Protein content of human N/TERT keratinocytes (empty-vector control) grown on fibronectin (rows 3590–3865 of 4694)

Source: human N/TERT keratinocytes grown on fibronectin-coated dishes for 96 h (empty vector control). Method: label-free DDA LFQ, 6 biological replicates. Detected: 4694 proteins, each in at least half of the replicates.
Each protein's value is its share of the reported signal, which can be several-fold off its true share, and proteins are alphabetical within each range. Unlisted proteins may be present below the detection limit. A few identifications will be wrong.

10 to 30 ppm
AARS2 Alanine--tRNA ligase, mitochondrial [Q5JTZ9]
ACBD5 Acyl-CoA-binding domain-containing protein 5 [Q5T8D3]
ALG1 Chitobiosyldiphosphodolichol beta-mannosyltransferase [Q9BT22]
APOL2 Apolipoprotein L2 [Q9BQE5]
ARHGEF5 Rho guanine nucleotide exchange factor 5 [Q12774]
ARMC10 Armadillo repeat-containing protein 10 [Q8N2F6]
B4GALT1 Beta-1,4-galactosyltransferase 1 [P15291]
BCKDHB 2-oxoisovalerate dehydrogenase subunit beta, mitochondrial [P21953]
BOLA3 BolA-like protein 3 [Q53S33]
C1orf50 Uncharacterized protein C1orf50 [Q9BV19]
C2orf49 Ashwin [Q9BVC5]
CCNH Cyclin-H [P51946]
CDK5RAP1 Mitochondrial tRNA methylthiotransferase CDK5RAP1 [Q96SZ6]
CDKN2AIP CDKN2A-interacting protein [Q9NXV6]
CHM Rab proteins geranylgeranyltransferase component A 1 [P24386]
CHMP7 Charged multivesicular body protein 7 [Q8WUX9]
CLCA2 Calcium-activated chloride channel regulator 2 [Q9UQC9]
CLPTM1 Putative lipid scramblase CLPTM1 [O96005]
CNOT11 CCR4-NOT transcription complex subunit 11 [Q9UKZ1]
CORO7 Coronin-7 [P57737]
COX20 Cytochrome c oxidase assembly protein COX20, mitochondrial [Q5RI15]
CWC27 Spliceosome-associated protein CWC27 homolog [Q6UX04]
CYB5A Cytochrome b5 [P00167]
CYP20A1 Cytochrome P450 20A1 [Q6UW02]
DCP1A mRNA-decapping enzyme 1A [Q9NPI6]
DHRS7B Dehydrogenase/reductase SDR family member 7B [Q6IAN0]
DPF2 Zinc finger protein ubi-d4 [Q92785]
EARS2 Nondiscriminating glutamyl-tRNA synthetase EARS2, mitochondrial [Q5JPH6]
ERCC3 General transcription and DNA repair factor IIH helicase/translocase subunit XPB [P19447]
GALNT1 Polypeptide N-acetylgalactosaminyltransferase 1 [Q10472]
GJA1 Gap junction alpha-1 protein [P17302]
GLA Alpha-galactosidase A [P06280]
INTS6 Integrator complex subunit 6 [Q9UL03]
JUN Transcription factor Jun [P05412]
LANCL2 LanC-like protein 2 [Q9NS86]
LRRC1 Leucine-rich repeat-containing protein 1 [Q9BTT6]
MAPRE3 Microtubule-associated protein RP/EB family member 3 [Q9UPY8]
MB21D2 Nucleotidyltransferase MB21D2 [Q8IYB1]
MBD2 Methyl-CpG-binding domain protein 2 [Q9UBB5]
MFF Mitochondrial fission factor [Q9GZY8]
MGAT2 Alpha-1,6-mannosyl-glycoprotein 2-beta-N-acetylglucosaminyltransferase [Q10469]
MIEN1 Migration and invasion enhancer 1 [Q9BRT3]
MLF2 Myeloid leukemia factor 2 [Q15773]
MRPL40 Large ribosomal subunit protein mL40 [Q9NQ50]
MRPL48 Large ribosomal subunit protein mL48 [Q96GC5]
NDC1 Nucleoporin NDC1 [Q9BTX1]
NDUFB6 NADH dehydrogenase [ubiquinone] 1 beta subcomplex subunit 6 [O95139]
NELFE Negative elongation factor E [P18615]
NOL7 U3 small nucleolar RNA-associated protein NOL7 [Q9UMY1]
PDLIM2 PDZ and LIM domain protein 2 [Q96JY6]
PHIP PH-interacting protein [Q8WWQ0]
PPIG Peptidyl-prolyl cis-trans isomerase G [Q13427]
PTPN2 Tyrosine-protein phosphatase non-receptor type 2 [P17706]
RBM19 Probable RNA-binding protein 19 [Q9Y4C8]
RFC1 Replication factor C subunit 1 [P35251]
RICTOR Rapamycin-insensitive companion of mTOR [Q6R327]
RIMOC1 RAB7A-interacting MON1-CCZ1 complex subunit 1 [A6NDU8]
RRP15 RRP15-like protein [Q9Y3B9]
RSF1 Remodeling and spacing factor 1 [Q96T23]
SDF4 45 kDa calcium-binding protein [Q9BRK5]
SLC35F6 Solute carrier family 35 member F6 [Q8N357]
SLC38A5 Sodium-coupled neutral amino acid transporter 5 [Q8WUX1]
SLC4A1AP Kanadaptin [Q9BWU0]
SPIN1 Spindlin-1 [Q9Y657]
SPINT2 Kunitz-type protease inhibitor 2 [O43291]
SPRYD7 SPRY domain-containing protein 7 [Q5W111]
STK11IP Serine/threonine-protein kinase 11-interacting protein [Q8N1F8]
SZRD1 SUZ RNA-binding domain-containing [Q7Z422]
TACC1 Transforming acidic coiled-coil-containing protein 1 [O75410]
TARS2 Threonine--tRNA ligase, mitochondrial [Q9BW92]
THBD Thrombomodulin [P07204]
TRABD TraB domain-containing protein [Q9H4I3]
UBP1 Upstream-binding protein 1 [Q9NZI7]
VPS11 Vacuolar protein sorting-associated protein 11 homolog [Q9H270]
VPS13C Intermembrane lipid transfer protein VPS13C [Q709C8]
VPS51 Vacuolar protein sorting-associated protein 51 homolog [Q9UID3]
WDR91 WD repeat-containing protein 91 [A4D1P6]

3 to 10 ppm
ABCB7 Iron-sulfur clusters transporter ABCB7, mitochondrial [O75027]
ACSF2 Medium-chain acyl-CoA ligase ACSF2, mitochondrial [Q96CM8]
ACTR5 Actin-related protein 5 [Q9H9F9]
AGPAT5 1-acyl-sn-glycerol-3-phosphate acyltransferase epsilon [Q9NUQ2]
AKAP1 A-kinase anchor protein 1, mitochondrial [Q92667]
AKT2 RAC-beta serine/threonine-protein kinase [P31751]
ALAD Delta-aminolevulinic acid dehydratase [P13716]
ALOX15B Polyunsaturated fatty acid lipoxygenase ALOX15B [O15296]
ANKZF1 tRNA endonuclease ANKZF1 [Q9H8Y5]
ANPEP Aminopeptidase N [P15144]
ARGLU1 Arginine and glutamate-rich protein 1 [Q9NWB6]
ARHGAP17 Rho GTPase-activating protein 17 [Q68EM7]
ARMC8 Armadillo repeat-containing protein 8 [Q8IUR7]
ARMH3 Armadillo-like helical domain-containing protein 3 [Q5T2E6]
ATXN3 Ataxin-3 [P54252]
AVL9 Late secretory pathway protein AVL9 homolog [Q8NBF6]
BAG5 BAG family molecular chaperone regulator 5 [Q9UL15]
BCAP29 B-cell receptor-associated protein 29 [Q9UHQ4]
BCR Breakpoint cluster region protein [P11274]
C11orf98 Uncharacterized protein C11orf98 [E9PRG8]
C15orf40 UPF0235 protein C15orf40 [Q8WUR7]
CA13 Carbonic anhydrase 13 [Q8N1Q1]
CD46 Membrane cofactor protein [P15529]
CDC42SE2 CDC42 small effector protein 2 [Q9NRR3]
CDK12 Cyclin-dependent kinase 12 [Q9NYV4]
CDK17 Cyclin-dependent kinase 17 [Q00537]
CDKAL1 Threonylcarbamoyladenosine tRNA methylthiotransferase [Q5VV42]
CEP97 Centrosomal protein of 97 kDa [Q8IW35]
CEPT1 Choline/ethanolaminephosphotransferase 1 [Q9Y6K0]
CFAP20 Cilia- and flagella-associated protein 20 [Q9Y6A4]
CHAMP1 Chromosome alignment-maintaining phosphoprotein 1 [Q96JM3]
CLPTM1L Lipid scramblase CLPTM1L [Q96KA5]
COMMD10 COMM domain-containing protein 10 [Q9Y6G5]
COMMD3 COMM domain-containing protein 3 [Q9UBI1]
COMMD3-BMI1 Polycomb complex protein BMI-1 [R4GMX3]
COMMD6 COMM domain-containing protein 6 [Q7Z4G1]
COX7A2L Cytochrome c oxidase subunit 7A2-like, mitochondrial [O14548]
CREB1 Cyclic AMP-responsive element-binding protein 1 [P16220]
CSTF2T Cleavage stimulation factor subunit 2 tau variant [Q9H0L4]
CTNNAL1 Alpha-catulin [Q9UBT7]
CUX1 Protein CASP [Q13948]
CWC22 Pre-mRNA-splicing factor CWC22 homolog [Q9HCG8]
DCBLD2 Discoidin, CUB and LCCL domain-containing protein 2 [Q96PD2]
DCK Deoxycytidine kinase [P27707]
DCUN1D5 DCN1-like protein 5 [Q9BTE7]
DERL1 Derlin-1 [Q9BUN8]
DHX37 Probable ATP-dependent RNA helicase DHX37 [Q8IY37]
DIAPH3 Protein diaphanous homolog 3 [Q9NSV4]
DPH2 2-(3-amino-3-carboxypropyl)histidine synthase subunit 2 [Q9BQC3]
DSE Dermatan-sulfate epimerase [Q9UL01]
DUSP11 RNA/RNP complex-1-interacting phosphatase [O75319]
DUSP12 Dual specificity protein phosphatase 12 [Q9UNI6]
ECD Protein ecdysoneless homolog [O95905]
ECSIT Evolutionarily conserved signaling intermediate in Toll pathway, mitochondrial [Q9BQ95]
EDEM3 ER degradation-enhancing alpha-mannosidase-like protein 3 [Q9BZQ6]
EI24 Etoposide-induced protein 2.4 homolog [O14681]
ELOVL5 Very long chain fatty acid elongase 5 [Q9NYP7]
EML3 Echinoderm microtubule-associated protein-like 3 [Q32P44]
ERBIN Erbin [Q96RT1]
ERG28 Ergosterol biosynthetic protein 28 homolog [Q9UKR5]
ERGIC3 Endoplasmic reticulum-Golgi intermediate compartment protein 3 [Q9Y282]
FADS1 Acyl-CoA (8-3)-desaturase [O60427]
FHIP2A FHF complex subunit HOOK interacting protein 2A [Q5W0V3]
FIBP Acidic fibroblast growth factor intracellular-binding protein [O43427]
FN3KRP Ketosamine-3-kinase [Q9HA64]
FNDC3A Fibronectin type-III domain-containing protein 3A [Q9Y2H6]
FYCO1 FYVE and coiled-coil domain-containing protein 1 [Q9BQS8]
GAA Lysosomal alpha-glucosidase [P10253]
GALT Galactose-1-phosphate uridylyltransferase [P07902]
GINS3 DNA replication complex GINS protein PSF3 [Q9BRX5]
GINS4 DNA replication complex GINS protein SLD5 [Q9BRT9]
GNPAT Dihydroxyacetone phosphate acyltransferase [O15228]
GOLM1 Golgi membrane protein 1 [Q8NBJ4]
GORASP1 Golgi reassembly-stacking protein 1 [Q9BQQ3]
GPATCH4 G patch domain-containing protein 4 [Q5T3I0]
GRIPAP1 GRIP1-associated protein 1 [Q4V328]
GSTCD Glutathione S-transferase C-terminal domain-containing protein [Q8NEC7]
H1-1 Histone H1.1 [Q02539]
HDAC6 Protein deacetylase HDAC6 [Q9UBN7]
HLA-E HLA class I histocompatibility antigen, alpha chain E [P13747]
HOOK1 Protein Hook homolog 1 [Q9UJC3]
HSD17B7 3-keto-steroid reductase/17-beta-hydroxysteroid dehydrogenase 7 [P56937]
HSPA13 Heat shock 70 kDa protein 13 [P48723]
IGFBP7 Insulin-like growth factor-binding protein 7 [Q16270]
IMP4 U3 small nucleolar ribonucleoprotein protein IMP4 [Q96G21]
INTS2 Integrator complex subunit 2 [Q9H0H0]
INTS4 Integrator complex subunit 4 [Q96HW7]
INTS9 Integrator complex subunit 9 [Q9NV88]
IRF9 Interferon regulatory factor 9 [Q00978]
ITPKC Inositol-trisphosphate 3-kinase C [Q96DU7]
IVL Involucrin [P07476]
KIAA1671 Uncharacterized protein KIAA1671 [Q9BY89]
KIF4A/KIF4B Chromosome-associated kinesin KIF4A [O95239]
KRT86/KRT83/KRT81 Keratin, type II cuticular Hb6 [O43790]
LARP7 La-related protein 7 [Q4G0J3]
LZTFL1 Leucine zipper transcription factor-like protein 1 [Q9NQ48]
MAP7 Ensconsin [Q14244]
MAPKAPK2 MAP kinase-activated protein kinase 2 [P49137]
MAST4 Microtubule-associated serine/threonine-protein kinase 4 [O15021]
MBOAT2 Membrane-bound glycerophospholipid O-acyltransferase 2 [Q6ZWT7]
MCC Colorectal mutant cancer protein [P23508]
MED15 Mediator of RNA polymerase II transcription subunit 15 [Q96RN5]
MED20 Mediator of RNA polymerase II transcription subunit 20 [Q9H944]
MFGE8 Lactadherin [Q08431]
MLST8 Target of rapamycin complex subunit LST8 [Q9BVC4]
MNAT1 CDK-activating kinase assembly factor MAT1 [P51948]
MPHOSPH8 M-phase phosphoprotein 8 [Q99549]
MSRA Mitochondrial peptide methionine sulfoxide reductase [Q9UJ68]
MYO9B Unconventional myosin-IXb [Q13459]
NAA38 N-alpha-acetyltransferase 38, NatC auxiliary subunit [Q9BRA0]
NACC1 Nucleus accumbens-associated protein 1 [Q96RE7]
NCBP2 Nuclear cap-binding protein subunit 2 [P52298]
NCOR1 Nuclear receptor corepressor 1 [O75376]
NCSTN Nicastrin [Q92542]
NDC80 Kinetochore protein NDC80 homolog [O14777]
NFYC Nuclear transcription factor Y subunit gamma [Q13952]
NIPSNAP3A Protein NipSnap homolog 3A [Q9UFN0]
NKRF NF-kappa-B-repressing factor [O15226]
NPEPL1 Probable aminopeptidase NPEPL1 [Q8NDH3]
PAAF1 Proteasomal ATPase-associated factor 1 [Q9BRP4]
PAXX Protein PAXX [Q9BUH6]
PDCD2L Programmed cell death protein 2-like [Q9BRP1]
PHLDA1 Pleckstrin homology-like domain family A member 1 [Q8WV24]
PHLDB2 Pleckstrin homology-like domain family B member 2 [Q86SQ0]
PKP1 Plakophilin-1 [Q13835]
PLEKHA1 Pleckstrin homology domain-containing family A member 1 [Q9HB21]
PLK1 Serine/threonine-protein kinase PLK1 [P53350]
POGLUT1 Protein O-glucosyltransferase 1 [Q8NBL1]
POGLUT3 Protein O-glucosyltransferase 3 [Q7Z4H8]
POGZ Pogo transposable element with ZNF domain [Q7Z3K3]
POLR3E DNA-directed RNA polymerase III subunit RPC5 [Q9NVU0]
POLRMT DNA-directed RNA polymerase, mitochondrial [O00411]
PPP1R10 Serine/threonine-protein phosphatase 1 regulatory subunit 10 [Q96QC0]
PSMB9 Proteasome subunit beta type-9 [P28065]
PTGFRN Prostaglandin F2 receptor negative regulator [Q9P2B2]
PTPN14 Tyrosine-protein phosphatase non-receptor type 14 [Q15678]
PTTG1IP Pituitary tumor-transforming gene 1 protein-interacting protein [P53801]
PUM2 Pumilio RNA binding family member 2 [A0A0C4DG68]
PVR Poliovirus receptor [P15151]
RAB12 Ras-related protein Rab-12 [Q6IQ22]
RAB9A Ras-related protein Rab-9A [P51151]
RABL3 Rab-like protein 3 [Q5HYI8]
RAPH1 Ras-associated and pleckstrin homology domains-containing protein 1 [Q70E73]
RBBP5 Retinoblastoma-binding protein 5 [Q15291]
RBM34 RNA-binding protein 34 [P42696]
RBMS1 RNA-binding motif, single-stranded-interacting protein 1 [P29558]
RIOK2 Serine/threonine-protein kinase RIO2 [Q9BVS4]
RMC1 Regulator of MON1-CCZ1 complex [Q96DM3]
RNASEH2B Ribonuclease H2 subunit B [Q5TBB1]
RNASET2 Ribonuclease T2 [O00584]
RPRD2 Regulation of nuclear pre-mRNA domain-containing protein 2 [Q5VT52]
RWDD1 RWD domain-containing protein 1 [Q9H446]
SCOC Short coiled-coil protein [Q9UIL1]
SEC11C Signal peptidase complex catalytic subunit SEC11C [Q9BY50]
SH2D4A SH2 domain-containing protein 4A [Q9H788]
SHOC2 Leucine-rich repeat protein SHOC-2 [Q9UQ13]
SHROOM2 Protein Shroom2 [Q13796]
SIPA1L1 Signal-induced proliferation-associated 1-like protein 1 [O43166]
SLAIN2 SLAIN motif-containing protein 2 [Q9P270]
SLC25A32 Solute carrier family 25 member 32 [Q9H2D1]
SLC25A4 ADP/ATP translocase 1 [P12235]
SLC35E1 Solute carrier family 35 member E1 [Q96K37]
SLC35F2 Solute carrier family 35 member F2 [Q8IXU6]
SLC39A7 Zinc transporter SLC39A7 [Q92504]
SLC7A11 Cystine/glutamate transporter [Q9UPY5]
SLFN11 Schlafen family member 11 [Q7Z7L1]
SMARCAD1 SWI/SNF-related matrix-associated actin-dependent regulator of chromatin subfamily A containing DEAD/H box 1 [Q9H4L7]
SMN1 Survival motor neuron protein [Q16637]
SNF8 Vacuolar-sorting protein SNF8 [Q96H20]
SNX18 Sorting nexin-18 [Q96RF0]
SORL1 Sortilin-related receptor [Q92673]
SPG21 Maspardin [Q9NZD8]
SPRY4 Protein sprouty homolog 4 [Q9C004]
STARD4 StAR-related lipid transfer protein 4 [Q96DR4]
STK38 Serine/threonine-protein kinase 38 [Q15208]
SURF6 Surfeit locus protein 6 [O75683]
TBC1D9B TBC1 domain family member 9B [Q66K14]
TEX264 Testis-expressed protein 264 [Q9Y6I9]
TFB2M Dimethyladenosine transferase 2, mitochondrial [Q9H5Q4]
THOC7 THO complex subunit 7 [Q6I9Y2]
TOR1B Torsin-1B [O14657]
TOX4 TOX high mobility group box family member 4 [O94842]
TRADD Tumor necrosis factor receptor type 1-associated DEATH domain protein [Q15628]
TRAPPC4 Trafficking protein particle complex subunit 4 [Q9Y296]
TRIM26 Tripartite motif-containing protein 26 [Q12899]
TSC22D2 TSC22 domain family protein 2 [O75157]
TSEN34 tRNA-splicing endonuclease subunit Sen34 [Q9BSV6]
UBE2E1 Ubiquitin-conjugating enzyme E2 E1 [P51965]
UBE2Q1 Ubiquitin-conjugating enzyme E2 Q1 [Q7Z7E8]
UBL4A Ubiquitin-like protein 4A [P11441]
UBR2 E3 ubiquitin-protein ligase UBR2 [Q8IWV8]
URB2 Unhealthy ribosome biogenesis protein 2 homolog [Q14146]
USP48 Ubiquitin carboxyl-terminal hydrolase 48 [Q86UV5]
VAMP7 Vesicle-associated membrane protein 7 [P51809]
VKORC1L1 Vitamin K epoxide reductase complex subunit 1-like protein 1 [Q8N0U8]
VPS50 Syndetin [Q96JG6]
VRK2 Serine/threonine-protein kinase VRK2 [Q86Y07]
VTI1A Vesicle transport through interaction with t-SNAREs homolog 1A [Q96AJ9]
ZNF330 Zinc finger protein 330 [Q9Y3S2]